== Cardiomyocyte Hif1a knockout in the left ventricle of mice with the alpha-myosin heavy chain R719W cardiomyopathy mutation ==

Hypoxia-inducible factor 1-alpha (Hif-1α) is the master transcription factor of the cellular response to low oxygen and is raised in hearts of mice carrying the Arg719Trp mutation in alpha-myosin heavy chain, a model of hypertrophic cardiomyopathy. Here Hif1a was deleted only in cardiomyocytes, using Cre recombinase driven by the alpha-myosin heavy chain promoter, in mutant mice, and their left ventricles were compared with those of mutant mice with intact Hif1a.

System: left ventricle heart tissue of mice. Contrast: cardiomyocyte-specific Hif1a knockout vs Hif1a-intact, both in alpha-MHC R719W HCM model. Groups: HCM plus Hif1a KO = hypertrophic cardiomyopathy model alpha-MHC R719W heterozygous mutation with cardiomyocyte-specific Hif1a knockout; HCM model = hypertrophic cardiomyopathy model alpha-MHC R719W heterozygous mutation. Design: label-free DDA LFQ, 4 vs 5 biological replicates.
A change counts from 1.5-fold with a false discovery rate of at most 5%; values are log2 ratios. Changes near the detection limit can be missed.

Of 1580 proteins tested, 1 was higher and none lower in “HCM plus Hif1a KO” than in “HCM model”.

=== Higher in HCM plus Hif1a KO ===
- Hadh, Hydroxyacyl-coenzyme A dehydrogenase, mitochondrial [Q61425] | +1.3

Mitochondrial hydroxyacyl-CoA dehydrogenase, an enzyme of fatty acid beta-oxidation, is higher in the knockout hearts, which fits the known role of Hif-1α in shifting heart metabolism away from fat oxidation.